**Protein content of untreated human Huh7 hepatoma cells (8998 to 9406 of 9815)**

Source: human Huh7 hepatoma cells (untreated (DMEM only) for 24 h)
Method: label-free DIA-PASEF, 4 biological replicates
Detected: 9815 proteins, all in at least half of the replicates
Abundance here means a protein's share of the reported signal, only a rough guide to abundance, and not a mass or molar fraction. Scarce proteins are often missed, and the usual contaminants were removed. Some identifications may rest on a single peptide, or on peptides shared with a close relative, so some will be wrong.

| rank | gene name | protein id | amount (ppm) | detected in |
| --- | --- | --- | --- | --- |
| 8998 | SLC66A2 | Q8N2U9 | 4.1 | 4/4 |
| 8999 | ZFAT | Q9P243 | 4.1 | 3/4 |
| 9000 | SETD6 | Q8TBK2 | 4.1 | 4/4 |
| 9001 | NFKBIL1 | Q9UBC1 | 4.1 | 4/4 |
| 9002 | CYP19A1 | P11511 | 4.1 | 3/4 |
| 9003 | SCNM1 | Q9BWG6 | 4.1 | 4/4 |
| 9004 | INAVA | Q3KP66 | 4.1 | 4/4 |
| 9005 | CHST9 | Q7L1S5 | 4.1 | 4/4 |
| 9006 | ZCCHC7 | Q8N3Z6 | 4.1 | 4/4 |
| 9007 | PALD1 | Q9ULE6 | 4.1 | 3/4 |
| 9008 | WDR5B | Q86VZ2 | 4.1 | 4/4 |
| 9009 | KMT5C | Q86Y97 | 4.1 | 4/4 |
| 9010 | NRIP1 | P48552 | 4.1 | 4/4 |
| 9011 | TROAP | Q12815 | 4.1 | 4/4 |
| 9012 | ZFAND2A | Q8N6M9 | 4.1 | 4/4 |
| 9013 | PURG | Q9UJV8 | 4.1 | 4/4 |
| 9014 | TBCCD1 | Q9NVR7 | 4.1 | 4/4 |
| 9015 | ABLIM2 | Q6H8Q1 | 4.1 | 4/4 |
| 9016 | PABPC1L2A | Q5JQF8 | 4.1 | 4/4 |
| 9017 | FBXO42 | Q6P3S6 | 4.1 | 4/4 |
| 9018 | ZNF506 | Q5JVG8 | 4.1 | 4/4 |
| 9019 | ATP9B | O43861 | 4.1 | 4/4 |
| 9020 | KLHDC10 | Q6PID8 | 4.1 | 4/4 |
| 9021 | ANKRD9 | Q96BM1 | 4.1 | 4/4 |
| 9022 | F2RL1 | P55085 | 4.1 | 4/4 |
| 9023 | NOTCH1 | P46531 | 4.1 | 4/4 |
| 9024 | PCDH7 | O60245 | 4.1 | 3/4 |
| 9025 | PPIP5K1 | Q6PFW1 | 4.1 | 4/4 |
| 9026 | ZNF280D | Q6N043 | 4 | 4/4 |
| 9027 | ANKIB1 | Q9P2G1 | 4 | 4/4 |
| 9028 | NUAK1 | O60285 | 4 | 4/4 |
| 9029 | BRMS1L | Q5PSV4 | 4 | 4/4 |
| 9030 | MBTD1 | Q05BQ5 | 4 | 4/4 |
| 9031 | NRG1 | Q02297 | 4 | 4/4 |
| 9032 | ZNF250 | P15622 | 4 | 4/4 |
| 9033 | CTBS | Q01459 | 4 | 4/4 |
| 9034 | GLIS3 | Q8NEA6 | 4 | 4/4 |
| 9035 | KATNBL1 | Q9H079 | 4 | 4/4 |
| 9036 | PGBD5 | Q8N414 | 4 | 3/4 |
| 9037 | FSD1 | Q9BTV5 | 4 | 4/4 |
| 9038 | SLC38A6 | Q8IZM9 | 4 | 4/4 |
| 9039 | PHC1 | P78364 | 4 | 4/4 |
| 9040 | CENPM | Q9NSP4 | 4 | 4/4 |
| 9041 | DYNC2I1 | Q8WVS4 | 4 | 4/4 |
| 9042 | POLR2K | P53803 | 4 | 4/4 |
| 9043 | RAB27B | O00194 | 4 | 4/4 |
| 9044 | GSTA3 | Q16772 | 4 | 4/4 |
| 9045 | ZBTB38 | Q8NAP3 | 4 | 4/4 |
| 9046 | AMOT | Q4VCS5 | 4 | 4/4 |
| 9047 | PRR15 | Q8IV56 | 4 | 4/4 |
| 9048 | BEND7 | Q8N7W2 | 4 | 4/4 |
| 9049 | ANO8 | Q9HCE9 | 4 | 4/4 |
| 9050 | B4GALT2 | O60909 | 4 | 4/4 |
| 9051 | IFTAP | Q86VG3 | 4 | 4/4 |
| 9052 | BCLAF3 | A2AJT9 | 4 | 4/4 |
| 9053 | LRRC58 | Q96CX6 | 4 | 4/4 |
| 9054 | FCHSD1 | Q86WN1 | 4 | 4/4 |
| 9055 | GCNT3 | O95395 | 4 | 4/4 |
| 9056 | ZNF776 | Q68DI1 | 4 | 4/4 |
| 9057 | CRISPLD2 | Q9H0B8 | 4 | 3/4 |
| 9058 | ELK1 | P19419 | 4 | 4/4 |
| 9059 | PPM1D | O15297 | 4 | 4/4 |
| 9060 | PLCE1 | Q9P212 | 4 | 4/4 |
| 9061 | SLC7A4 | O43246 | 4 | 2/4 |
| 9062 | TNRC6C | Q9HCJ0 | 4 | 4/4 |
| 9063 | CRCP | O75575 | 3.9 | 4/4 |
| 9064 | HERC2P3 | Q9BVR0 | 3.9 | 3/4 |
| 9065 | CASD1 | Q96PB1 | 3.9 | 4/4 |
| 9066 | NFE2L2 | Q16236 | 3.9 | 4/4 |
| 9067 | RNFT1 | Q5M7Z0 | 3.9 | 4/4 |
| 9068 | WDFY2 | Q96P53 | 3.9 | 4/4 |
| 9069 | TNFRSF19 | Q9NS68 | 3.9 | 4/4 |
| 9070 | RPGRIP1L | Q68CZ1 | 3.9 | 3/4 |
| 9071 | RNF34 | Q969K3 | 3.9 | 4/4 |
| 9072 | SHC2 | P98077 | 3.9 | 3/4 |
| 9073 | CYLD | Q9NQC7 | 3.9 | 4/4 |
| 9074 | NCAM1 | P13591 | 3.9 | 3/4 |
| 9075 | FAM204A | Q9H8W3 | 3.9 | 4/4 |
| 9076 | E2F3 | O00716 | 3.9 | 4/4 |
| 9077 | JMY | Q8N9B5 | 3.9 | 4/4 |
| 9078 | EEF2KMT | Q96G04 | 3.9 | 4/4 |
| 9079 | MLLT10 | P55197 | 3.9 | 4/4 |
| 9080 | RNF166 | Q96A37 | 3.9 | 4/4 |
| 9081 | PAIP2B | Q9ULR5 | 3.9 | 4/4 |
| 9082 | TIFA | Q96CG3 | 3.9 | 3/4 |
| 9083 | FGF19 | O95750 | 3.9 | 4/4 |
| 9084 | OGN | P20774 | 3.9 | 4/4 |
| 9085 | RNASE4 | P34096 | 3.9 | 4/4 |
| 9086 | USP31 | Q70CQ4 | 3.9 | 4/4 |
| 9087 | GNG2 | P59768 | 3.9 | 4/4 |
| 9088 | GASK1B | Q6UWH4 | 3.9 | 4/4 |
| 9089 | MIEF2 | Q96C03 | 3.9 | 4/4 |
| 9090 | RADX | Q6NSI4 | 3.8 | 4/4 |
| 9091 | DEGS2 | Q6QHC5 | 3.8 | 3/4 |
| 9092 | PRDM15 | P57071 | 3.8 | 4/4 |
| 9093 | TLE2 | Q04725 | 3.8 | 4/4 |
| 9094 | PALM3 | A6NDB9 | 3.8 | 4/4 |
| 9095 | MLH3 | Q9UHC1 | 3.8 | 4/4 |
| 9096 | TLNRD1 | Q9H1K6 | 3.8 | 3/4 |
| 9097 | PAK5 | Q9P286 | 3.8 | 4/4 |
| 9098 | SIMC1 | Q8NDZ2 | 3.8 | 4/4 |
| 9099 | TYSND1 | Q2T9J0 | 3.8 | 4/4 |
| 9100 | CEBPB | P17676 | 3.8 | 4/4 |
| 9101 | JKAMP | Q9P055 | 3.8 | 4/4 |
| 9102 | NPNT | Q6UXI9 | 3.8 | 3/4 |
| 9103 | FAM171A2 | A8MVW0 | 3.8 | 4/4 |
| 9104 | EVA1B | Q9NVM1 | 3.8 | 4/4 |
| 9105 | RAD52 | P43351 | 3.8 | 4/4 |
| 9106 | PIGP | P57054 | 3.8 | 4/4 |
| 9107 | SWI5 | Q1ZZU3 | 3.8 | 4/4 |
| 9108 | ZNF134 | P52741 | 3.8 | 4/4 |
| 9109 | MPZL3 | Q6UWV2 | 3.8 | 4/4 |
| 9110 | ZGRF1 | Q86YA3 | 3.8 | 4/4 |
| 9111 | SYTL5 | Q8TDW5 | 3.8 | 4/4 |
| 9112 | AASDH | Q4L235 | 3.8 | 4/4 |
| 9113 | RNF24 | Q9Y225 | 3.8 | 3/4 |
| 9114 | DNAI3 | Q8IWG1 | 3.8 | 3/4 |
| 9115 | PAAT | Q9H8K7 | 3.8 | 4/4 |
| 9116 | CLCN4 | P51793 | 3.8 | 4/4 |
| 9117 | FBLN5 | Q9UBX5 | 3.8 | 2/4 |
| 9118 | ZNF594 | Q96JF6 | 3.8 | 3/4 |
| 9119 | SS18L1 | O75177 | 3.8 | 4/4 |
| 9120 | HEMK1 | Q9Y5R4 | 3.8 | 4/4 |
| 9121 | DCUN1D2 | Q6PH85 | 3.8 | 3/4 |
| 9122 | P4HTM | Q9NXG6 | 3.8 | 4/4 |
| 9123 | ALDH3B1 | P43353 | 3.8 | 4/4 |
| 9124 | FAM161A | Q3B820 | 3.8 | 4/4 |
| 9125 | TFPI | P10646 | 3.8 | 4/4 |
| 9126 | MOSPD3 | O75425 | 3.8 | 4/4 |
| 9127 | CYFIP2 | Q96F07 | 3.8 | 4/4 |
| 9128 | SLC7A8 | Q9UHI5 | 3.8 | 4/4 |
| 9129 | SRD5A1 | P18405 | 3.8 | 3/4 |
| 9130 | GADD45A | P24522 | 3.8 | 3/4 |
| 9131 | TXNDC16 | Q9P2K2 | 3.8 | 4/4 |
| 9132 | KCTD7 | Q96MP8 | 3.7 | 4/4 |
| 9133 | CES2 | O00748 | 3.7 | 4/4 |
| 9134 | SNX25 | Q9H3E2 | 3.7 | 3/4 |
| 9135 | PTPN21 | Q16825 | 3.7 | 4/4 |
| 9136 | ZNF276 | Q8N554 | 3.7 | 4/4 |
| 9137 | BAHD1 | Q8TBE0 | 3.7 | 4/4 |
| 9138 | AMZ2 | Q86W34 | 3.7 | 4/4 |
| 9139 | NOS1AP | O75052 | 3.7 | 4/4 |
| 9140 | C9orf72 | Q96LT7 | 3.7 | 4/4 |
| 9141 | UBTD1 | Q9HAC8 | 3.7 | 3/4 |
| 9142 | DAAM2 | Q86T65 | 3.7 | 3/4 |
| 9143 | RCBTB1 | Q8NDN9 | 3.7 | 3/4 |
| 9144 | ANGPTL2 | Q9UKU9 | 3.7 | 4/4 |
| 9145 | COQ8B | Q96D53 | 3.7 | 4/4 |
| 9146 | MYPOP | Q86VE0 | 3.7 | 4/4 |
| 9147 | PER1 | O15534 | 3.7 | 4/4 |
| 9148 | UBE3D | Q7Z6J8 | 3.7 | 4/4 |
| 9149 | ARV1 | Q9H2C2 | 3.7 | 4/4 |
| 9150 | CHSY3 | Q70JA7 | 3.7 | 4/4 |
| 9151 | USP45 | Q70EL2 | 3.7 | 4/4 |
| 9152 | AP4E1 | Q9UPM8 | 3.7 | 4/4 |
| 9153 | NUAK2 | Q9H093 | 3.7 | 4/4 |
| 9154 | COL9A2 | Q14055 | 3.7 | 4/4 |
| 9155 | DCHS2 | Q6V1P9 | 3.7 | 4/4 |
| 9156 | TRDMT1 | O14717 | 3.7 | 4/4 |
| 9157 | TPGS1 | Q6ZTW0 | 3.6 | 4/4 |
| 9158 | AKR7A3 | O95154 | 3.6 | 4/4 |
| 9159 | ENPP5 | Q9UJA9 | 3.6 | 3/4 |
| 9160 | TMEM121B | Q9BXQ6 | 3.6 | 4/4 |
| 9161 | ASB1 | Q9Y576 | 3.6 | 4/4 |
| 9162 | AGAP1 | Q9UPQ3 | 3.6 | 4/4 |
| 9163 | CEP104 | O60308 | 3.6 | 3/4 |
| 9164 | AMY2B | P19961 | 3.6 | 3/4 |
| 9165 | KCTD2 | Q14681 | 3.6 | 4/4 |
| 9166 | ESCO1 | Q5FWF5 | 3.6 | 4/4 |
| 9167 | B3GNTL1 | Q67FW5 | 3.6 | 4/4 |
| 9168 | MINDY4 | Q4G0A6 | 3.6 | 3/4 |
| 9169 | ZDHHC21 | Q8IVQ6 | 3.6 | 4/4 |
| 9170 | CUL9 | Q8IWT3 | 3.6 | 4/4 |
| 9171 | TBC1D14 | Q9P2M4 | 3.6 | 4/4 |
| 9172 | NPW | Q8N729 | 3.6 | 3/4 |
| 9173 | PTPRH | Q9HD43 | 3.6 | 4/4 |
| 9174 | ACE2 | Q9BYF1 | 3.6 | 4/4 |
| 9175 | BDP1 | A6H8Y1 | 3.6 | 4/4 |
| 9176 | NEIL2 | Q969S2 | 3.6 | 3/4 |
| 9177 | KMT2E | Q8IZD2 | 3.6 | 4/4 |
| 9178 | FNIP2 | Q9P278 | 3.6 | 4/4 |
| 9179 | ZBTB20 | Q9HC78 | 3.6 | 4/4 |
| 9180 | ZNF567 | Q8N184 | 3.6 | 2/4 |
| 9181 | CEP162 | Q5TB80 | 3.6 | 4/4 |
| 9182 | GADD45B | O75293 | 3.6 | 4/4 |
| 9183 | ZSCAN18 | Q8TBC5 | 3.6 | 4/4 |
| 9184 | N4BP2L2 | Q92802 | 3.6 | 4/4 |
| 9185 | ZNF417 | Q8TAU3 | 3.6 | 3/4 |
| 9186 | ZSWIM6 | Q9HCJ5 | 3.6 | 4/4 |
| 9187 | CCNF | P41002 | 3.6 | 4/4 |
| 9188 | ZNF791 | Q3KP31 | 3.6 | 4/4 |
| 9189 | PRKX | P51817 | 3.6 | 4/4 |
| 9190 | GTF2IRD1 | Q9UHL9 | 3.6 | 4/4 |
| 9191 | LEPR | P48357 | 3.6 | 3/4 |
| 9192 | MAGOH | P61326 | 3.6 | 4/4 |
| 9193 | WNK4 | Q96J92 | 3.5 | 4/4 |
| 9194 | TAPBPL | Q9BX59 | 3.5 | 4/4 |
| 9195 | KCTD17 | Q8N5Z5 | 3.5 | 4/4 |
| 9196 | IQCJ-SCHIP1/SCHIP1 | B3KU38 | 3.5 | 2/4 |
| 9197 | AXIN1 | O15169 | 3.5 | 4/4 |
| 9198 | ZNF620 | Q6ZNG0 | 3.5 | 4/4 |
| 9199 | SSBP4 | Q9BWG4 | 3.5 | 4/4 |
| 9200 | ARRDC3 | Q96B67 | 3.5 | 4/4 |
| 9201 | PRAME | P78395 | 3.5 | 4/4 |
| 9202 | BBS4 | Q96RK4 | 3.5 | 4/4 |
| 9203 | KIZ | Q2M2Z5 | 3.5 | 4/4 |
| 9204 | TIMP2 | P16035 | 3.5 | 4/4 |
| 9205 | ZNF597 | Q96LX8 | 3.5 | 4/4 |
| 9206 | AFMID | Q63HM1 | 3.5 | 4/4 |
| 9207 | USP30 | Q70CQ3 | 3.5 | 4/4 |
| 9208 | FBRS | Q9HAH7 | 3.5 | 4/4 |
| 9209 | FAM219B | Q5XKK7 | 3.5 | 4/4 |
| 9210 | UGT2B11 | O75310 | 3.5 | 4/4 |
| 9211 | FBN1 | P35555 | 3.5 | 4/4 |
| 9212 | SPIRE2 | Q8WWL2 | 3.5 | 4/4 |
| 9213 | DUS4L | O95620 | 3.5 | 4/4 |
| 9214 | MSANTD2 | Q6P1R3 | 3.5 | 4/4 |
| 9215 | PIK3CD | O00329 | 3.5 | 3/4 |
| 9216 | ELF3 | P78545 | 3.5 | 4/4 |
| 9217 | LTBP1 | Q14766 | 3.5 | 4/4 |
| 9218 | ACER3 | Q9NUN7 | 3.5 | 4/4 |
| 9219 | DMTF1 | Q9Y222 | 3.5 | 3/4 |
| 9220 | SLC41A2 | Q96JW4 | 3.5 | 4/4 |
| 9221 | TMEM62 | Q0P6H9 | 3.5 | 4/4 |
| 9222 | APBA2 | Q99767 | 3.5 | 4/4 |
| 9223 | PARD6G | Q9BYG4 | 3.4 | 4/4 |
| 9224 | CYP39A1 | Q9NYL5 | 3.4 | 4/4 |
| 9225 | ZNF486 | Q96H40 | 3.4 | 4/4 |
| 9226 | S100PBP | Q96BU1 | 3.4 | 4/4 |
| 9227 | SLC6A14 | Q9UN76 | 3.4 | 4/4 |
| 9228 | CABLES2 | Q9BTV7 | 3.4 | 4/4 |
| 9229 | GRIA4 | P48058 | 3.4 | 4/4 |
| 9230 | ZMAT3 | Q9HA38 | 3.4 | 4/4 |
| 9231 | RFTN1 | Q14699 | 3.4 | 4/4 |
| 9232 | C2CD3 | Q4AC94 | 3.4 | 4/4 |
| 9233 | JADE2 | Q9NQC1 | 3.4 | 4/4 |
| 9234 | SPPL3 | Q8TCT6 | 3.4 | 3/4 |
| 9235 | CPEB2 | Q7Z5Q1 | 3.4 | 4/4 |
| 9236 | SREK1IP1 | Q8N9Q2 | 3.4 | 4/4 |
| 9237 | EPHX4 | Q8IUS5 | 3.4 | 4/4 |
| 9238 | ZNF205 | O95201 | 3.4 | 4/4 |
| 9239 | ZNRF3 | Q9ULT6 | 3.4 | 4/4 |
| 9240 | MLX | Q9UH92 | 3.4 | 4/4 |
| 9241 | TRPM4 | Q8TD43 | 3.4 | 4/4 |
| 9242 | MAP7D2 | Q96T17 | 3.4 | 4/4 |
| 9243 | COP1 | Q8NHY2 | 3.4 | 4/4 |
| 9244 | ZNF513 | Q8N8E2 | 3.4 | 4/4 |
| 9245 | TCF7L2 | Q9NQB0 | 3.4 | 4/4 |
| 9246 | DCLRE1B | Q9H816 | 3.4 | 3/4 |
| 9247 | FILIP1 | Q7Z7B0 | 3.4 | 4/4 |
| 9248 | ZNF91 | Q05481 | 3.4 | 4/4 |
| 9249 | ANKRD40 | Q6AI12 | 3.4 | 4/4 |
| 9250 | AFAP1L1 | Q8TED9 | 3.4 | 4/4 |
| 9251 | NCF2 | P19878 | 3.4 | 4/4 |
| 9252 | E2F5 | Q15329 | 3.4 | 4/4 |
| 9253 | ZNF185 | O15231 | 3.4 | 4/4 |
| 9254 | TET1 | Q8NFU7 | 3.4 | 4/4 |
| 9255 | NEU3 | Q9UQ49 | 3.3 | 4/4 |
| 9256 | FBXL5 | Q9UKA1 | 3.3 | 3/4 |
| 9257 | TMEM175 | Q9BSA9 | 3.3 | 4/4 |
| 9258 | BIN2 | Q9UBW5 | 3.3 | 4/4 |
| 9259 | FHIP1A | Q05DH4 | 3.3 | 2/4 |
| 9260 | ZNF3 | P17036 | 3.3 | 4/4 |
| 9261 | RASEF | Q8IZ41 | 3.3 | 4/4 |
| 9262 | TMEM183A | Q8IXX5 | 3.3 | 4/4 |
| 9263 | IFT52 | Q9Y366 | 3.3 | 4/4 |
| 9264 | OVOL2 | Q9BRP0 | 3.3 | 4/4 |
| 9265 | KMT5A | Q9NQR1 | 3.3 | 4/4 |
| 9266 | ZSCAN12 | O43309 | 3.3 | 4/4 |
| 9267 | PLCD3 | Q8N3E9 | 3.3 | 4/4 |
| 9268 | RTEL1 | Q9NZ71 | 3.3 | 4/4 |
| 9269 | CEP152 | O94986 | 3.3 | 4/4 |
| 9270 | KHK | P50053 | 3.3 | 4/4 |
| 9271 | ITPRIPL1 | Q6GPH6 | 3.3 | 4/4 |
| 9272 | GRAMD2B | Q96HH9 | 3.3 | 4/4 |
| 9273 | MAPK13 | O15264 | 3.3 | 2/4 |
| 9274 | ANKRD10 | Q9NXR5 | 3.3 | 4/4 |
| 9275 | ST3GAL4 | Q11206 | 3.3 | 4/4 |
| 9276 | CEP112 | Q8N8E3 | 3.3 | 3/4 |
| 9277 | ZNF746 | Q6NUN9 | 3.3 | 2/4 |
| 9278 | BTBD9 | Q96Q07 | 3.3 | 4/4 |
| 9279 | KLHL17 | Q6TDP4 | 3.3 | 4/4 |
| 9280 | ENPP3 | O14638 | 3.2 | 4/4 |
| 9281 | EIF2AK1 | Q9BQI3 | 3.2 | 4/4 |
| 9282 | SLC9A7 | Q96T83 | 3.2 | 4/4 |
| 9283 | SPRY1 | O43609 | 3.2 | 4/4 |
| 9284 | ZNF337 | Q9Y3M9 | 3.2 | 3/4 |
| 9285 | APPBP2 | Q92624 | 3.2 | 4/4 |
| 9286 | ATXN7 | O15265 | 3.2 | 4/4 |
| 9287 | CFAP97 | Q9P2B7 | 3.2 | 4/4 |
| 9288 | LPL | P06858 | 3.2 | 4/4 |
| 9289 | TAF11 | Q15544 | 3.2 | 4/4 |
| 9290 | PTGER4 | P35408 | 3.2 | 4/4 |
| 9291 | DVL1/DVL1P1 | O14640 | 3.2 | 4/4 |
| 9292 | TMEM106C | Q9BVX2 | 3.2 | 4/4 |
| 9293 | HOXC6 | P09630 | 3.2 | 4/4 |
| 9294 | MANSC1 | Q9H8J5 | 3.2 | 4/4 |
| 9295 | VSIR | Q9H7M9 | 3.2 | 4/4 |
| 9296 | CCSER2 | Q9H7U1 | 3.2 | 4/4 |
| 9297 | GPRIN3 | Q6ZVF9 | 3.2 | 3/4 |
| 9298 | MFSD6 | Q6ZSS7 | 3.2 | 4/4 |
| 9299 | ARL4C | P56559 | 3.2 | 4/4 |
| 9300 | ETS2 | P15036 | 3.2 | 4/4 |
| 9301 | ANXA9 | O76027 | 3.2 | 4/4 |
| 9302 | IPPK | Q9H8X2 | 3.2 | 4/4 |
| 9303 | UBA52 | P62987 | 3.2 | 4/4 |
| 9304 | ZNF20 | P17024 | 3.2 | 4/4 |
| 9305 | ZNF70 | Q9UC06 | 3.2 | 4/4 |
| 9306 | ETV6 | P41212 | 3.2 | 4/4 |
| 9307 | CYB5D2 | Q8WUJ1 | 3.2 | 4/4 |
| 9308 | ZKSCAN4 | Q969J2 | 3.2 | 4/4 |
| 9309 | E4F1 | Q66K89 | 3.2 | 4/4 |
| 9310 | LBHD2 | A0A0U1RRK4 | 3.2 | 4/4 |
| 9311 | PAN3 | Q58A45 | 3.2 | 4/4 |
| 9312 | KLF5 | Q13887 | 3.2 | 4/4 |
| 9313 | KIAA1958 | Q8N8K9 | 3.2 | 4/4 |
| 9314 | IL4R | P24394 | 3.1 | 3/4 |
| 9315 | CHST11 | Q9NPF2 | 3.1 | 4/4 |
| 9316 | UNKL | Q9H9P5 | 3.1 | 4/4 |
| 9317 | RAD54L | Q92698 | 3.1 | 4/4 |
| 9318 | WSB2 | Q9NYS7 | 3.1 | 3/4 |
| 9319 | INO80B | Q9C086 | 3.1 | 3/4 |
| 9320 | CHST7 | Q9NS84 | 3.1 | 4/4 |
| 9321 | CEP120 | Q8N960 | 3.1 | 4/4 |
| 9322 | CCDC107 | Q8WV48 | 3.1 | 4/4 |
| 9323 | SNCAIP | Q9Y6H5 | 3.1 | 4/4 |
| 9324 | BDH1 | Q02338 | 3.1 | 4/4 |
| 9325 | SLCO2A1 | Q92959 | 3.1 | 4/4 |
| 9326 | RNF145 | Q96MT1 | 3.1 | 4/4 |
| 9327 | SAV1 | Q9H4B6 | 3.1 | 4/4 |
| 9328 | ARLN | Q8WVX3 | 3.1 | 4/4 |
| 9329 | ZNF808 | Q8N4W9 | 3.1 | 4/4 |
| 9330 | DENND3 | A2RUS2 | 3.1 | 4/4 |
| 9331 | CYP3A7 | P24462 | 3.1 | 4/4 |
| 9332 | TSPAN10 | Q9H1Z9 | 3.1 | 3/4 |
| 9333 | SAMD10 | Q9BYL1 | 3.1 | 4/4 |
| 9334 | HROB | Q8N3J3 | 3.1 | 4/4 |
| 9335 | MMP16 | P51512 | 3.1 | 3/4 |
| 9336 | C7orf33 | Q8WU49 | 3.1 | 2/4 |
| 9337 | PCDH9 | Q9HC56 | 3.1 | 4/4 |
| 9338 | DOCK10 | Q96BY6 | 3.1 | 3/4 |
| 9339 | PRELID3B | Q9Y3B1 | 3.1 | 4/4 |
| 9340 | MYNN | Q9NPC7 | 3 | 4/4 |
| 9341 | TRIM67 | Q6ZTA4 | 3 | 4/4 |
| 9342 | MAPKAPK5 | Q8IW41 | 3 | 4/4 |
| 9343 | METTL18 | O95568 | 3 | 4/4 |
| 9344 | OSGIN1 | Q9UJX0 | 3 | 4/4 |
| 9345 | ZNF518A | Q6AHZ1 | 3 | 4/4 |
| 9346 | ANGEL1 | Q9UNK9 | 3 | 3/4 |
| 9347 | AHI1 | Q8N157 | 3 | 4/4 |
| 9348 | DNAJC6 | O75061 | 3 | 4/4 |
| 9349 | AEN | Q8WTP8 | 3 | 4/4 |
| 9350 | ALKBH8 | Q96BT7 | 3 | 4/4 |
| 9351 | PNMA2 | Q9UL42 | 3 | 4/4 |
| 9352 | ARPP21 | Q9UBL0 | 3 | 4/4 |
| 9353 | STARD13 | Q9Y3M8 | 3 | 4/4 |
| 9354 | ZBTB17 | Q13105 | 3 | 4/4 |
| 9355 | PRXL2C | Q7RTV5 | 3 | 4/4 |
| 9356 | MAPKBP1 | O60336 | 3 | 4/4 |
| 9357 | SANBR | Q6NSI8 | 3 | 4/4 |
| 9358 | KLHL29 | Q96CT2 | 3 | 4/4 |
| 9359 | TBC1D30 | Q9Y2I9 | 3 | 3/4 |
| 9360 | RBM48 | Q5RL73 | 3 | 4/4 |
| 9361 | ZNF675 | Q8TD23 | 3 | 4/4 |
| 9362 | CCNB2 | O95067 | 3 | 4/4 |
| 9363 | ZDHHC8 | Q9ULC8 | 3 | 3/4 |
| 9364 | ZNF92 | Q03936 | 3 | 4/4 |
| 9365 | SLC50A1 | Q9BRV3 | 3 | 4/4 |
| 9366 | LBH | Q53QV2 | 3 | 4/4 |
| 9367 | C1QTNF6 | Q9BXI9 | 3 | 4/4 |
| 9368 | PDGFRB | P09619 | 3 | 4/4 |
| 9369 | SOCS1 | O15524 | 3 | 3/4 |
| 9370 | ZDHHC2 | Q9UIJ5 | 2.9 | 4/4 |
| 9371 | ITGA3 | P26006 | 2.9 | 4/4 |
| 9372 | FOXJ2 | Q9P0K8 | 2.9 | 4/4 |
| 9373 | NMI | Q13287 | 2.9 | 4/4 |
| 9374 | LRCH2 | Q5VUJ6 | 2.9 | 4/4 |
| 9375 | SMURF1 | Q9HCE7 | 2.9 | 4/4 |
| 9376 | VGLL3 | A8MV65 | 2.9 | 4/4 |
| 9377 | CSRNP1 | Q96S65 | 2.9 | 3/4 |
| 9378 | DYRK1B | Q9Y463 | 2.9 | 4/4 |
| 9379 | RGL2 | O15211 | 2.9 | 4/4 |
| 9380 | SLC7A10 | Q9NS82 | 2.9 | 4/4 |
| 9381 | ZNF219 | Q9P2Y4 | 2.9 | 4/4 |
| 9382 | CRB3 | Q9BUF7 | 2.9 | 4/4 |
| 9383 | AFAP1L2 | Q8N4X5 | 2.9 | 4/4 |
| 9384 | LRP11 | Q86VZ4 | 2.9 | 4/4 |
| 9385 | ZNF267 | Q14586 | 2.9 | 4/4 |
| 9386 | ANXA8/ANXA8L1 | P13928 | 2.9 | 4/4 |
| 9387 | RND1 | Q92730 | 2.9 | 3/4 |
| 9388 | PEX10 | O60683 | 2.9 | 4/4 |
| 9389 | RARRES2 | Q99969 | 2.9 | 3/4 |
| 9390 | PKIA | P61925 | 2.9 | 4/4 |
| 9391 | TCF4 | P15884 | 2.9 | 4/4 |
| 9392 | ERICH5 | Q6P6B1 | 2.9 | 4/4 |
| 9393 | TMEM151A | Q8N4L1 | 2.9 | 4/4 |
| 9394 | VANGL2 | Q9ULK5 | 2.9 | 4/4 |
| 9395 | SPHK2 | Q9NRA0 | 2.9 | 4/4 |
| 9396 | CCDC82 | Q8N4S0 | 2.9 | 4/4 |
| 9397 | SLC40A1 | Q9NP59 | 2.9 | 4/4 |
| 9398 | DNAAF9 | Q5TEA3 | 2.9 | 4/4 |
| 9399 | PALB2 | Q86YC2 | 2.9 | 4/4 |
| 9400 | MCPH1 | Q8NEM0 | 2.8 | 4/4 |
| 9401 | B3GNT8 | Q7Z7M8 | 2.8 | 2/4 |
| 9402 | OXLD1 | Q5BKU9 | 2.8 | 3/4 |
| 9403 | ZNF385A | Q96PM9 | 2.8 | 4/4 |
| 9404 | ACOT4 | Q8N9L9 | 2.8 | 4/4 |
| 9405 | FAM111A | Q96PZ2 | 2.8 | 4/4 |
| 9406 | PAK6 | Q9NQU5 | 2.8 | 4/4 |